Tryptophan synthase beta chain (trpB) in Rhizobium favelukesii

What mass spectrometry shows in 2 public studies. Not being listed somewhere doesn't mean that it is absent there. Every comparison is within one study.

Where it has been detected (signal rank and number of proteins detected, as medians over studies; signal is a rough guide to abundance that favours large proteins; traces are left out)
- cultured cells; rank 340 of 3300 (1 study)

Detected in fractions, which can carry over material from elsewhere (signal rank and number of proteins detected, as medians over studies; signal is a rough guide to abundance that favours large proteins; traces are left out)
- cultured cells, cytosol; rank 170 of 1800 (1 study)
- cultured cells, membranes; rank 260 of 2800 (1 study)